syj1 Inositol-1,4,5-trisphosphate 5-phosphatase 1, Schizosaccharomyces pombe [O43001]

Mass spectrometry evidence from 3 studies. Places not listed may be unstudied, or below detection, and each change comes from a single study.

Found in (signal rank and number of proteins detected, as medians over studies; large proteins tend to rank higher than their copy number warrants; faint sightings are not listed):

- cultured cells [no. 2000 of 3600 (1 study)]

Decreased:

- thiamine (4 h, slp1 repression) vs 0 h [fission yeast p41-nmt1:slp1 cells grown in EMM]: 1.7-fold (n=4)
- phosphate starvation for 12 h vs phosphate-replete medium [culture medium of Schizosaccharomyces pombe cells grown in defined synthetic medium for 12 h]: 2-fold (n=3)